## Lipoprotein (BT_1927), Bacteroides thetaiotaomicron

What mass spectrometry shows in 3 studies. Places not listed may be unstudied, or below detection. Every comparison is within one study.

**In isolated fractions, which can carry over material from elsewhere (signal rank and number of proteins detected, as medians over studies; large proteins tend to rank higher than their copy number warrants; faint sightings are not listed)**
• cultured cells, membranes — rank 820 of 3200 (1 study)

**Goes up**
• glucose-6-phosphate dehydrogenase (BT1221) deletion vs wild type [outer membrane vesicles from cultures of Bacteroides thetaiotaomicron VPI-5482]: 17× (n=5)
• BT1221 (G6PDH) deletion vs wild type [whole cells of Bacteroides thetaiotaomicron VPI-5482]: 26× (n=6)
• rokA (glucokinase) deletion vs wild type [whole cells of Bacteroides thetaiotaomicron VPI-5482]: 3.7× (n=5)

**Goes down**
• bamH deletion vs wild type [total membrane fraction of Bacteroides thetaiotaomicron VPI-5482 cultured anaerobically in rich medium]: 19× (n=3)
• ppGpp0 in rokA deletion vs rokA deletion alone [whole cells of Bacteroides thetaiotaomicron VPI-5482]: 2.3× (n=5)